# Inflamed Crohn's disease colon mucosa compared with non-IBD control mucosa in humans

Colon resections from people with Crohn's disease, a chronic inflammatory bowel disease that can involve the full thickness of the gut wall, were taken at surgery for disease refractory to treatment. Mucosa from inflamed segments was compared with mucosa from non-IBD patients operated on for cancer or diverticular disease. Proteins were measured by label-free shotgun proteomics.

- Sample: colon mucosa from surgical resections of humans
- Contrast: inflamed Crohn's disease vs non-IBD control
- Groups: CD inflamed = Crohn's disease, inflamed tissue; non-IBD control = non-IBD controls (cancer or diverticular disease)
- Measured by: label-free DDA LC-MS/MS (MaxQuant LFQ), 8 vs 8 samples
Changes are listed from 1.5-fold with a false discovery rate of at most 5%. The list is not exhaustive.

Of 4209 proteins tested, 176 were higher and 118 lower in “CD inflamed” than in “non-IBD control”.

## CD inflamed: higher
- ENSP00000363988	50×, 7/7 agree
- PRTN3	50×, 8/8 agree
- MPO	44×, 8/8 agree
- TNC	26×, 8/8 agree
- LTF	17×, 8/8 agree
- AZU1	16×, 8/8 agree
- LCN2	13×, 8/8 agree
- MMP9	12×, 8/8 agree
- S100A8	9.7×, 8/8 agree
- S100A9	9.6×, 8/8 agree
- BPI	9.1×, 8/8 agree
- ENSP00000458149	9.1×, 8/8 agree
- ENSP00000375005	8.7×, 7/7 agree
- SERPINB5	8.6×, 6/6 agree
- DMBT1	8.2×, 6/6 agree
- LYZ	6.1×, 8/8 agree
- IGHM	6×, 7/8 agree
- ORM1	5.7×, 8/8 agree
- SPARC	5.4×, 7/7 agree
- REG4	5.3×, 6/6 agree
- MNDA	4.7×, 8/8 agree
- IGKV3D-15/IGKV3-15	4.6×, 7/7 agree
- PODN	4.5×, 5/5 agree
- ALDH1A3	4.4×, 8/8 agree
- IGHV3-49	4.4×, 7/7 agree
- IGHG2	4.1×, 8/8 agree
- GPX8	4.1×, 3/3 agree
- IGKV3-20	4×, 8/8 agree
- NNMT	3.9×, 7/8 agree
- IGKV1-6	3.8×, 8/8 agree
- ENSP00000473813	3.7×, 2/2 agree
- IGHV3-7/IGHV3-21/IGHV3-11	3.7×, 8/8 agree
- DPYD	3.7×, 8/8 agree
- ITGAM	3.6×, 8/8 agree
- PLA2G2A	3.5×, 7/7 agree
- MDK	3.5×, 6/6 agree
- FTH1	3.4×, 8/8 agree
- MMP2	3.4×, 8/8 agree
- CD5L	3.2×, 7/8 agree
- CTSG	3.2×, 8/8 agree
- ENSP00000474363	3.2×, 8/8 agree
- GBP1	3.2×, 8/8 agree
- IGKV2-24/IGKV2D-24	3.1×, 8/8 agree
- IGHV3-72	3.1×, 8/8 agree
- IGKV4-1	3×, 6/8 agree
- C6	3×, 7/8 agree
- THY1	2.9×, 8/8 agree
- BTN3A3/BTN3A2	2.9×, 8/8 agree
- ENSP00000474153	2.9×, 7/8 agree
- F13B	2.9×, 5/5 agree
- IGLL5	2.8×, 7/8 agree
- BST1	2.8×, 8/8 agree
- FMNL1	2.8×, 8/8 agree
- DYSF	2.8×, 8/8 agree
- ITIH3	2.7×, 8/8 agree
- STAT1	2.7×, 7/8 agree
- OAS2	2.6×, 7/7 agree
- ICAM1	2.6×, 8/8 agree
- IGHV3-74	2.6×, 8/8 agree
- CYBC1	2.6×, 7/7 agree
- ICAM3	2.6×, 8/8 agree
- ITGB2	2.6×, 8/8 agree
- NCF1	2.6×, 8/8 agree
- GMFG	2.5×, 8/8 agree
- ANXA3	2.5×, 8/8 agree
- VAV1	2.5×, 5/5 agree
- STAT2	2.5×, 8/8 agree
- DERL3	2.5×, 3/3 agree
- FBLN1	2.4×, 8/8 agree
- PSMB9	2.4×, 8/8 agree
- WAS	2.4×, 8/8 agree
- TYMP	2.4×, 8/8 agree
- LXN	2.4×, 8/8 agree
- FUT8	2.3×, 7/7 agree
- ENSP00000374777	2.3×, 7/8 agree
- CYBB	2.3×, 8/8 agree
- LMCD1	2.3×, 8/8 agree
- FAM3B	2.3×, 3/3 agree
- UNC13D	2.3×, 7/7 agree
- SOD1	2.3×, 8/8 agree
- APOL2	2.3×, 8/8 agree
- NT5E	2.3×, 8/8 agree
- TAP1	2.3×, 7/8 agree
- SEPTIN6	2.2×, 8/8 agree
- CORO1A	2.2×, 8/8 agree
- FERMT3	2.2×, 8/8 agree
- GBP2	2.2×, 8/8 agree
- IGHV5-51	2.2×, 8/8 agree
- ENSP00000460038	2.2×, 6/6 agree
- ARAP1	2.2×, 8/8 agree
- GLRX	2.1×, 8/8 agree
- LYN	2.1×, 8/8 agree
- PPIL3	2.1×, 7/7 agree
- IFI16	2.1×, 8/8 agree
- TAPBP	2.1×, 8/8 agree
- C4B	2.1×, 7/8 agree
- PSMB10	2.1×, 8/8 agree
- CYBA	2.1×, 7/7 agree
- IFIT5	2.1×, 8/8 agree
- GIMAP5	2.1×, 7/7 agree
- NCF2	2.1×, 8/8 agree
- APBB1IP	2.1×, 7/7 agree
- ITGB3	2.1×, 8/8 agree
- SOD2	2.1×, 8/8 agree
- CD74	2×, 8/8 agree
- LCP1	2×, 8/8 agree
- MYH9	2×, 7/8 agree
- HLA-DRA	2×, 8/8 agree
- ENSP00000448156	2×, 8/8 agree
- ENSP00000414318	2×, 6/6 agree
- ENG	2×, 5/5 agree
- DTX3L	2×, 7/7 agree
- PECAM1	2×, 8/8 agree
- SLFN5	2×, 8/8 agree
- SERPINB9	2×, 8/8 agree
- TMED1	2×, 5/5 agree
- ALOX5	1.9×, 8/8 agree
- PARP14	1.9×, 8/8 agree
- WARS1	1.9×, 8/8 agree
- FKBP11	1.9×, 8/8 agree
- BLVRA	1.9×, 8/8 agree
- ENSP00000464087	1.9×, 7/8 agree
- HID1	1.9×, 6/6 agree
- NCF4	1.9×, 7/8 agree
- SDF2L1	1.9×, 6/6 agree
- GIMAP4	1.9×, 7/8 agree
- DOK3	1.9×, 6/6 agree
- CYRIB	1.9×, 8/8 agree
- SEC24D	1.8×, 8/8 agree
- FYB1	1.8×, 8/8 agree
- ENSP00000405365	1.8×, 8/8 agree
- ENSP00000448077	1.8×, 8/8 agree
- NCKAP1L	1.8×, 8/8 agree
- PTPRC	1.8×, 8/8 agree
- NRP1	1.8×, 6/6 agree
- HGD	1.8×, 5/5 agree
- CD82	1.7×, 5/5 agree
- ARHGDIB	1.7×, 7/8 agree
- B2M	1.7×, 8/8 agree
- GALK1	1.7×, 8/8 agree
- MTPN	1.7×, 8/8 agree
- RAB23	1.7×, 8/8 agree
- PARP9	1.7×, 7/7 agree
- GGT5	1.7×, 8/8 agree
- SLC3A2	1.7×, 8/8 agree
- NFKB2	1.7×, 8/8 agree
- CNN2	1.7×, 7/8 agree
- RAP1A	1.7×, 8/8 agree
- LAP3	1.7×, 8/8 agree
- LMAN1	1.7×, 8/8 agree
- ARHGEF6	1.7×, 7/7 agree
- GPX1	1.7×, 8/8 agree
- GCA	1.6×, 8/8 agree
- TRAM1	1.6×, 8/8 agree
- SLC30A7	1.6×, 8/8 agree
- DDOST	1.6×, 8/8 agree
- DR1	1.6×, 6/6 agree
- UBA7	1.6×, 8/8 agree
- TNFAIP2	1.6×, 8/8 agree
- GALNT4	1.6×, 6/6 agree
- LRG_376p1	1.6×, 7/8 agree
- STAT6	1.6×, 8/8 agree
- DNAJC10	1.6×, 8/8 agree
- RECQL	1.6×, 8/8 agree
- TBXAS1	1.6×, 8/8 agree
- SH3BGRL	1.6×, 8/8 agree
- HOOK3	1.5×, 8/8 agree
- COTL1	1.5×, 8/8 agree
- MSN	1.5×, 8/8 agree
- SAMHD1	1.5×, 8/8 agree
- PTPN6	1.5×, 8/8 agree
- PGD	1.5×, 8/8 agree
- S100A11	1.5×, 8/8 agree
- ENSP00000357650	1.5×, 8/8 agree
- PLEKHO2	1.5×, 8/8 agree

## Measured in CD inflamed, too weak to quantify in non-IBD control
- PPBP	7/8 replicates

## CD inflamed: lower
- HMGCS2	12×, 6/6 agree
- SLC26A3	8.9×, 5/5 agree
- SLC26A2	6.3×, 4/4 agree
- FUCA1	5.9×, 8/8 agree
- DHRS9	4.9×, 5/5 agree
- PADI2	3.8×, 7/7 agree
- B4GALNT2	3.6×, 2/2 agree
- CA12	3.5×, 6/6 agree
- GATC	3.5×, 5/5 agree
- SATB2	3.5×, 4/4 agree
- FABP1	3.3×, 7/8 agree
- HMGCS1	3.2×, 6/6 agree
- CEACAM7	3.1×, 3/3 agree
- ETHE1	3.1×, 8/8 agree
- MRPS6	3×, 5/5 agree
- SORBS2	3×, 8/8 agree
- SLC16A1	3×, 7/7 agree
- SLC4A4	3×, 6/6 agree
- GDPD3	3×, 6/6 agree
- HSD11B2	2.9×, 6/6 agree
- APOBR	2.8×, 7/7 agree
- ACSF2	2.7×, 7/8 agree
- CHGA	2.7×, 6/6 agree
- UGDH	2.7×, 8/8 agree
- GIPC1	2.7×, 7/7 agree
- EPB41L1	2.6×, 6/6 agree
- IGFBP2	2.6×, 7/7 agree
- NMES1	2.5×, 6/6 agree
- SIAE	2.5×, 6/7 agree
- PSMB6	2.5×, 7/8 agree
- LIMK2	2.4×, 5/5 agree
- PCDH1	2.4×, 6/6 agree
- NEU1	2.3×, 7/7 agree
- FAM162A	2.3×, 6/7 agree
- SFN	2.2×, 8/8 agree
- TRPM4	2.2×, 6/6 agree
- MAVS	2.2×, 8/8 agree
- ENSP00000357624	2.1×, 8/8 agree
- AHCYL2	2.1×, 8/8 agree
- MISP	2.1×, 6/6 agree
- MAP7	2.1×, 6/6 agree
- CGN	2×, 5/6 agree
- PLEKHA6	2×, 6/6 agree
- ENSP00000461324	2×, 8/8 agree
- LGALS3	2×, 7/8 agree
- PAPSS2	2×, 8/8 agree
- LAD1	2×, 6/6 agree
- REPS2	2×, 4/4 agree
- ESRP1	1.9×, 6/6 agree
- SYNE2	1.9×, 7/7 agree
- GRSF1	1.9×, 6/6 agree
- ENTPD5	1.9×, 6/6 agree
- TXN	1.9×, 8/8 agree
- AKAP1	1.9×, 7/7 agree
- PACSIN2	1.9×, 8/8 agree
- LRPPRC	1.9×, 8/8 agree
- VPS37B	1.9×, 7/7 agree
- GGH	1.9×, 7/8 agree
- PSMB7	1.9×, 7/8 agree
- TP53I11	1.9×, 7/7 agree
- SRI	1.9×, 8/8 agree
- FLNB	1.9×, 8/8 agree
- GPA33	1.8×, 6/6 agree
- FRYL	1.8×, 7/7 agree
- S100A16	1.8×, 8/8 agree
- ENSP00000353094	1.8×, 7/7 agree
- DSC2	1.8×, 6/6 agree
- TOMM22	1.8×, 8/8 agree
- CNNM4	1.8×, 5/6 agree
- ATP5F1D	1.8×, 8/8 agree
- ABHD11	1.8×, 8/8 agree
- MRPS35	1.8×, 6/6 agree
- SLC44A1	1.8×, 8/8 agree
- LIMA1	1.8×, 8/8 agree
- GPD1L	1.8×, 7/7 agree
- NUBPL	1.8×, 5/5 agree
- MATN2	1.8×, 5/5 agree
- CD9	1.8×, 8/8 agree
- HOOK1	1.7×, 6/6 agree
- ACADSB	1.7×, 8/8 agree
- ST14	1.7×, 6/6 agree
- OXR1	1.7×, 6/6 agree
- MRPL40	1.7×, 5/5 agree
- MGLL	1.7×, 7/8 agree
- MATR3	1.7×, 8/8 agree
- DCTPP1	1.7×, 5/6 agree
- INF2	1.7×, 8/8 agree
- NASP	1.7×, 8/8 agree
- PTPRF	1.7×, 7/7 agree
- RPS20	1.7×, 7/8 agree
- PKP2	1.7×, 6/6 agree
- SUOX	1.7×, 7/8 agree
- DHCR24	1.7×, 7/7 agree
- SPINT1	1.7×, 6/6 agree
- CD2AP	1.6×, 8/8 agree
- SEC24B	1.6×, 7/7 agree
- PCCB	1.6×, 8/8 agree
- ASMTL	1.6×, 7/7 agree
- HNRNPH3	1.6×, 8/8 agree
- COQ9	1.6×, 8/8 agree
- TEX264	1.6×, 7/7 agree
- SLIRP	1.6×, 7/7 agree
- ATP5MK	1.6×, 8/8 agree
- ENSP00000464732	1.6×, 7/7 agree
- RNASET2	1.6×, 8/8 agree
- DNAJC11	1.6×, 7/7 agree
- NDUFB11	1.6×, 8/8 agree
- ZC3H4	1.6×, 5/5 agree
- NDUFAF2	1.6×, 7/7 agree
- EGFR	1.6×, 8/8 agree
- PKN2	1.6×, 3/3 agree
- PFKFB2	1.6×, 8/8 agree
- F11R	1.5×, 8/8 agree
- MVP	1.5×, 7/8 agree
- IRF2BP2	1.5×, 7/7 agree
- PRDX5	1.5×, 7/8 agree
- PTGR2	1.5×, 6/6 agree
- ACAT1	1.5×, 8/8 agree

Neutrophil granule and antimicrobial proteins are strongly raised in inflamed mucosa, among them myeloperoxidase, myeloblastin, azurocidin, lactotransferrin, lipocalin-2, MMP9 and S100A8/A9, together with immunoglobulins and wound-matrix proteins such as tenascin and SPARC. Markers of mature colonocytes fall, including HMGCS2, the chloride exchanger SLC26A3, SATB2, carbonic anhydrase 12 and the butyrate transporter SLC16A1. Much of this pattern likely reflects a shift in cell composition toward infiltrating immune cells and away from differentiated epithelium; the control patients were also older and had other bowel disease.